== Saccharomyces cerevisiae ESL1 (EST/SMG-like protein 1) ==

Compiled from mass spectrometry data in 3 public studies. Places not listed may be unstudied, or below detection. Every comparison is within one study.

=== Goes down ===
- Zeocin vs untreated, in wild-type cells [chromatin fraction of alpha-factor G1-arrested Saccharomyces cerevisiae cells]: 1.3-fold (n=3)

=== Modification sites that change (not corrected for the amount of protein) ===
- T109 phosphorylation (P40456): nitrogen starvation vs exponential growth, wild type [Saccharomyces cerevisiae wild-type cells grown in synthetic dextrose complete medium]: 2.1-fold lower (n=6)
- T88 phosphorylation (P40456): rapamycin for 1 h vs untreated, in npr1 deletion cells [Saccharomyces cerevisiae cells grown in synthetic dextrose complete medium]: 1.5-fold lower (n=3)
- T88 phosphorylation (P40456): nitrogen starvation vs exponential growth, wild type [Saccharomyces cerevisiae wild-type cells grown in synthetic dextrose complete medium]: 1.7-fold lower (n=6)